# TG 22:2_40:3

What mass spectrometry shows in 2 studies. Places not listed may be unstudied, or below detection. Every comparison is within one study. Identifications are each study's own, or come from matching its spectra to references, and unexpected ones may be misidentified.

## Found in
• liver (Mus musculus): 1 study
• liver tumor (Mus musculus): 1 study

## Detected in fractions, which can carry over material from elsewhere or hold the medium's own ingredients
• SH-SY5Y cells, endolysosomes (Homo sapiens): 1 study